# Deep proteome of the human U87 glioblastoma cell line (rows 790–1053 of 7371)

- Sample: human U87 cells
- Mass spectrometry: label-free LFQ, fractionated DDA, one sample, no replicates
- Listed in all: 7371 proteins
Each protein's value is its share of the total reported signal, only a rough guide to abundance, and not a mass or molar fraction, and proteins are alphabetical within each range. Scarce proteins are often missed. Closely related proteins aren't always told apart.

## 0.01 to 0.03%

| symbol | name |
| --- | --- |
| A0A140VKE1 | UTP--glucose-1-phosphate uridylyltransferase |
| A0A384MDZ8 | Alpha-aminoadipic semialdehyde dehydrogenase |
| ABCF1 | ATP-binding cassette sub-family F member 1 |
| ABCF2 | ATP-binding cassette sub-family F member 2 |
| ACAD9 | Complex I assembly factor ACAD9, mitochondrial |
| ACADVL | Very long-chain specific acyl-CoA dehydrogenase, mitochondrial |
| ACAT1 | Acetyl-CoA acetyltransferase, mitochondrial |
| ACO1 | Cytoplasmic aconitate hydratase |
| ACOT7 | Cytosolic acyl coenzyme A thioester hydrolase |
| ACSL3 | Fatty acid CoA ligase Acsl3 |
| ACSL4 | Long-chain-fatty-acid--CoA ligase 4 |
| ADK | Adenosine kinase |
| ADSS2 | Adenylosuccinate synthetase isozyme 2 |
| AIMP1 | Aminoacyl tRNA synthase complex-interacting multifunctional protein 1 |
| AIP | peptidylprolyl isomerase |
| AKR1C2 | Aldo-keto reductase family 1 member C2 |
| AKR1C3 | Aldo-keto reductase family 1 member C3 |
| ALDH9A1 | 4-trimethylaminobutyraldehyde dehydrogenase |
| AP1G1 | AP-1 complex subunit gamma-1 |
| AP1M1 | AP-1 complex subunit mu-1 |
| AP2M1 | AP-2 complex subunit mu |
| AP3B1 | AP-3 complex subunit beta-1 |
| AP3D1 | AP-3 complex subunit delta-1 |
| APEH | Acylamino-acid-releasing enzyme |
| API5 | Apoptosis inhibitor 5 |
| ARL8B | ADP-ribosylation factor-like protein 8B |
| ARPC3 | Actin-related protein 2/3 complex subunit 3 |
| ARPC4 | Actin-related protein 2/3 complex subunit 4 |
| ARPC5 | Actin-related protein 2/3 complex subunit 5 |
| ATP1B3 | Sodium/potassium-transporting ATPase subunit beta-3 |
| ATP2B1 | Plasma membrane calcium-transporting ATPase 1 |
| B2M | Beta-2-microglobulin |
| B4DH52 | General transcription factor II-I |
| BCAT1 | Branched-chain-amino-acid aminotransferase, cytosolic |
| BSG | Basigin |
| BTF3 | Transcription factor BTF3 |
| BUB3 | Mitotic checkpoint protein BUB3 |
| BZW2 | eIF5-mimic protein 1 |
| CARHSP1 | Calcium-regulated heat-stable protein 1 |
| CD63 | CD63 antigen |
| CDK1 | Cyclin-dependent kinase 1 |
| CENTG1 |  |
| CFL2 | Cofilin-2 |
| CHCHD3 | MICOS complex subunit MIC19 |
| CIP29 | CIP29 protein |
| CLINT1 | Clathrin interactor 1 isoform 2 |
| CLUH | Clustered mitochondria protein homolog |
| CMPK1 | UMP-CMP kinase |
| CNDP2 | Cytosolic non-specific dipeptidase |
| COL6A1 | Collagen alpha-1(VI) chain |
| COLGALT1 | Procollagen galactosyltransferase 1 |
| COMT | Catechol O-methyltransferase |
| COPE | Coatomer subunit epsilon |
| COPS2 | COP9 signalosome complex subunit 2 |
| COPS4 | COP9 signalosome complex subunit 4 |
| COX6C | Cytochrome c oxidase subunit 6C |
| CPNE1 | Copine-1 |
| CSNK2A1/CSNK2A3 | Casein kinase II subunit alpha |
| CTNNA1 | Catenin alpha-1 |
| CTNND1 | Catenin delta-1 |
| CUL4B | Cullin-4B |
| CYB5B | Cytochrome b5 type B |
| CYCS | Cytochrome c |
| DBNL | Drebrin-like protein |
| DDX19A | ATP-dependent RNA helicase DDX19A |
| DDX42 | ATP-dependent RNA helicase DDX42 |
| DDX46 | Probable ATP-dependent RNA helicase DDX46 |
| DHX30 | ATP-dependent RNA helicase DHX30 |
| DIAPH1 | Protein diaphanous homolog 1 |
| DKC1 | H/ACA ribonucleoprotein complex subunit DKC1 |
| DNAJA2 | DnaJ homolog subfamily A member 2 |
| DNAJB1 | DnaJ homolog subfamily B member 1 |
| DNAJC13 | DnaJ homolog subfamily C member 13 |
| DNMT1 | DNA (cytosine-5)-methyltransferase 1 |
| DNPEP | Aspartyl aminopeptidase |
| DYNC1LI1 | Cytoplasmic dynein 1 light intermediate chain 1 |
| DYNLL1 | Dynein light chain 1, cytoplasmic |
| EDC4 | Enhancer of mRNA-decapping protein 4 |
| EEA1 | Early endosome antigen 1 |
| EIF1 | Eukaryotic translation initiation factor 1 |
| EIF3H | Eukaryotic translation initiation factor 3 subunit H |
| EIF3K | Eukaryotic translation initiation factor 3 subunit K |
| EIF3M | Eukaryotic translation initiation factor 3 subunit M |
| EIF4A3 | Eukaryotic initiation factor 4A-III |
| EMD | Emerin |
| EML4 | Echinoderm microtubule-associated protein-like 4 |
| ERLIN2 | Erlin-2 |
| ERO1A | ERO1-like protein alpha |
| ERP44 | Endoplasmic reticulum resident protein 44 |
| ETHE1 | Persulfide dioxygenase ETHE1, mitochondrial |
| FAM114A1 | Protein NOXP20 |
| FAU | Ubiquitin-like FUBI-ribosomal protein eS30 fusion protein |
| FEN1 | Flap endonuclease 1 |
| FLII | Protein flightless-1 homolog |
| FN1 | Fibronectin |
| FUS | RNA-binding protein FUS |
| GBF1 | Golgi-specific brefeldin A-resistance guanine nucleotide exchange factor 1 |
| GDI1 | Rab GDP dissociation inhibitor alpha |
| GEMIN5 | Gem-associated protein 5 |
| GFM1 | Elongation factor G, mitochondrial |
| GLO1 | Lactoylglutathione lyase |
| GOLGA4 | Golgin subfamily A member 4 |
| GRHPR | Glyoxylate reductase/hydroxypyruvate reductase |
| GSTK1 | Glutathione S-transferase kappa 1 |
| GTPBP4 | GTP-binding protein 4 |
| HCFC1 | Host cell factor 1 |
| HEATR1 | HEAT repeat-containing protein 1 |
| HGS | Hepatocyte growth factor-regulated tyrosine kinase substrate |
| HK2 | Hexokinase-2 |
| HLA-DRA | HLA class II histocompatibility antigen, DR alpha chain |
| HMGB2 | High mobility group protein B2 |
| HMGN3 | High mobility group nucleosome-binding domain-containing protein 3 |
| HNRNPAB | Heterogeneous nuclear ribonucleoprotein A/B |
| HP1BP3 | Heterochromatin protein 1-binding protein 3 |
| HPRT1 | Hypoxanthine-guanine phosphoribosyltransferase |
| HSD17B4 | Peroxisomal multifunctional enzyme type 2 |
| HSP90AB2P | Putative heat shock protein HSP 90-beta 2 |
| IARS2 | Isoleucine--tRNA ligase, mitochondrial |
| IDH2 | Isocitrate dehydrogenase [NADP], mitochondrial |
| IGF2BP2 | Insulin-like growth factor 2 mRNA-binding protein 2 |
| IGF2BP3 | Insulin-like growth factor 2 mRNA-binding protein 3 |
| ILK | Scaffold protein ILK |
| IPO4 | Importin-4 |
| ITGA2 | Integrin alpha-2 |
| KPNA1 | Importin subunit alpha-5 |
| KPNA2 | Importin subunit alpha-1 |
| KRT10 | Keratin, type I cytoskeletal 10 |
| LMAN1 | Protein ERGIC-53 |
| LYAR | Cell growth-regulating nucleolar protein |
| MAGOH | Protein mago nashi homolog |
| MANF | Mesencephalic astrocyte-derived neurotrophic factor |
| MLEC | Malectin |
| MLPH |  |
| MTCH2 | Mitochondrial carrier homolog 2 |
| MTDH | Protein LYRIC |
| NAA10 | N-alpha-acetyltransferase 10 |
| NANS | N-acetylneuraminate-9-phosphate synthase |
| NAP1L4 | Nucleosome assembly protein 1-like 4 |
| NCAPD2 | Condensin complex subunit 1 |
| NCEH1 | Neutral cholesterol ester hydrolase 1 |
| NDUFS2 | NADH dehydrogenase [ubiquinone] iron-sulfur protein 2, mitochondrial |
| NME1 | Nucleoside diphosphate kinase A |
| NNT | NAD(P) transhydrogenase, mitochondrial |
| NOLC1 | Nucleolar and coiled-body phosphoprotein 1 |
| NOMO1 | BOS complex subunit NOMO1 |
| NPLOC4 | Nuclear protein localization protein 4 homolog |
| NQO1 | NAD(P)H dehydrogenase [quinone] 1 |
| NSFL1C | NSFL1 cofactor p47 |
| NSUN2 | RNA cytosine C(5)-methyltransferase NSUN2 |
| NUCB1 | Nucleobindin-1 |
| NUDT21 | Cleavage and polyadenylation specificity factor subunit 5 |
| NUP155 | Nuclear pore complex protein Nup155 |
| NUP214 | Nuclear pore complex protein Nup214 |
| NUP98 | Nuclear pore complex protein Nup98-Nup96 |
| OXCT1 | Succinyl-CoA:3-ketoacid coenzyme A transferase 1, mitochondrial |
| OXSR1 | Serine/threonine-protein kinase OSR1 |
| PAFAH1B1 | Platelet-activating factor acetylhydrolase IB subunit beta |
| PARVA | Alpha-parvin |
| PC | Pyruvate carboxylase, mitochondrial |
| PDAP1 | 28 kDa heat- and acid-stable phosphoprotein |
| PDCD11 | Protein RRP5 homolog |
| PDHB | Pyruvate dehydrogenase E1 component subunit beta, mitochondrial |
| PDLIM1 | PDZ and LIM domain protein 1 |
| PFDN2 | Prefoldin subunit 2 |
| PFDN6 | Prefoldin subunit 6 |
| PFKL | ATP-dependent 6-phosphofructokinase, liver type |
| PFN2 | Profilin |
| PGRMC2 | Membrane-associated progesterone receptor component 2 |
| PITPNB | Phosphatidylinositol transfer protein beta isoform |
| PLOD1 | Procollagen-lysine,2-oxoglutarate 5-dioxygenase 1 |
| PMPCA | Mitochondrial-processing peptidase subunit alpha |
| PNN | Pinin |
| PNP | Purine nucleoside phosphorylase |
| POR | NADPH--cytochrome P450 reductase |
| PPID | Peptidyl-prolyl cis-trans isomerase D |
| PPM1G | Protein phosphatase 1G |
| PPP2CA | Serine/threonine-protein phosphatase 2A catalytic subunit alpha isoform |
| PPP5C | Serine/threonine-protein phosphatase 5 |
| PPP6R3 | Serine/threonine-protein phosphatase 6 regulatory subunit 3 |
| PRKAR2A | cAMP-dependent protein kinase type II-alpha regulatory subunit |
| PRKCA | Protein kinase C alpha type |
| PRPF19 | Pre-mRNA-processing factor 19 |
| PRPS2 | Ribose-phosphate pyrophosphokinase 2 |
| PSMB6 | Proteasome subunit beta type-6 |
| PSMB7 | Proteasome subunit beta type-7 |
| PSMD12 | 26S proteasome non-ATPase regulatory subunit 12 |
| PSMD4 | 26S proteasome non-ATPase regulatory subunit 4 |
| PSMD8 | 26S proteasome non-ATPase regulatory subunit 8 |
| PSMD9 | 26S proteasome non-ATPase regulatory subunit 9 |
| PSME2 | Proteasome activator complex subunit 2 |
| PTPN1 | Tyrosine-protein phosphatase non-receptor type 1 |
| PTPN11 | Tyrosine-protein phosphatase non-receptor type 11 |
| PUF60 | Poly(U)-binding-splicing factor PUF60 |
| PXN | Paxillin |
| RAB27B | Ras-related protein Rab-27B |
| RAB5C | Ras-related protein Rab-5C |
| RAC2 | Ras-related C3 botulinum toxin substrate 2 |
| RAP1GDS1 | Rap1 GTPase-GDP dissociation stimulator 1 |
| RBM12 | RNA-binding protein 12 |
| RBM25 | RNA-binding protein 25 |
| RBM39 | RNA-binding protein 39 |
| RCC1 | Regulator of chromosome condensation |
| RPGRIP1 | X-linked retinitis pigmentosa GTPase regulator-interacting protein 1 |
| RPL36 | Large ribosomal subunit protein eL36 |
| RPL38 | Large ribosomal subunit protein eL38 |
| RPS6KA3 | Ribosomal protein S6 kinase alpha-3 |
| RRP12 | RRP12-like protein |
| RTRAF | RNA transcription, translation and transport factor protein |
| SAR1A | Small COPII coat GTPase SAR1A |
| SART3 | Spliceosome associated factor 3, U4/U6 recycling protein |
| SCP2 | Sterol carrier protein 2 |
| SEC13 | Protein SEC13 homolog |
| SEC24C | Protein transport protein Sec24C |
| SEC61A1 | Protein transport protein Sec61 subunit alpha isoform 1 |
| SERPINB1 | Leukocyte elastase inhibitor |
| SF3A3 | Splicing factor 3A subunit 3 |
| SFXN1 | Sideroflexin-1 |
| SFXN3 | Sideroflexin-3 |
| SKP1 | S-phase kinase-associated protein 1 |
| SLC1A5 | Neutral amino acid transporter B(0) |
| SLC25A13 | Electrogenic aspartate/glutamate antiporter SLC25A13, mitochondrial |
| SLC25A3 | Solute carrier family 25 member 3 |
| SLIRP | SRA stem-loop-interacting RNA-binding protein, mitochondrial |
| SMARCA5 | SWI/SNF-related matrix-associated actin-dependent regulator of chromatin subfamily A member 5 |
| SMARCC2 | SWI/SNF complex subunit SMARCC2 |
| SMC1A | Structural maintenance of chromosomes protein 1A |
| SMC2 | Structural maintenance of chromosomes protein 2 |
| SNRPA1 | U2 small nuclear ribonucleoprotein A' |
| SNRPB/SNRPN | Small nuclear ribonucleoprotein-associated proteins B and B' |
| SNRPD3 | Small nuclear ribonucleoprotein Sm D3 |
| SNU13 | NHP2-like protein 1 |
| SORD | Sorbitol dehydrogenase |
| SQSTM1 | Sequestosome-1 |
| SRP68 | Signal recognition particle subunit SRP68 |
| STEAP3 | Metalloreductase STEAP3 |
| STOML2 | Stomatin-like protein 2, mitochondrial |
| STUB1 | E3 ubiquitin-protein ligase CHIP |
| SUB1 | Activated RNA polymerase II transcriptional coactivator p15 |
| SVIL | Supervillin |
| TCERG1 | Transcription elongation regulator 1 |
| TCOF1 | Treacle protein |
| TJP1 | Tight junction protein 1 |
| TJP2 |  |
| TOMM40 | Mitochondrial import receptor subunit TOM40 homolog |
| TOMM70 | Mitochondrial import receptor subunit TOM70 |
| TOP2A | DNA topoisomerase 2-alpha |
| TPP1 | Tripeptidyl-peptidase 1 |
| TPP2 | Tripeptidyl-peptidase 2 |
| TRIM25 | E3 ubiquitin/ISG15 ligase TRIM25 |
| TRIP6 | Thyroid receptor-interacting protein 6 |
| TRMT10C | tRNA methyltransferase 10 homolog C |
| TUBB4A | Tubulin beta-4A chain |
| TWF1 | Twinfilin-1 |
| TXLNA | Alpha-taxilin |
| TXNDC17 | Thioredoxin domain-containing protein 17 |
| UBQLN1 | Ubiquilin-1 |
| USP10 | Ubiquitin carboxyl-terminal hydrolase 10 |
| UTRN | Utrophin |
| VAMP3 | Vesicle-associated membrane protein 3 |
| VAPB | Vesicle-associated membrane protein-associated protein B/C |
| VDAC3 | Non-selective voltage-gated ion channel VDAC3 |
| VPS26A | Vacuolar protein sorting-associated protein 26A |
| YBX3 | Y-box-binding protein 3 |
| ZC3HAV1 | Zinc finger CCCH-type containing, antiviral 1 |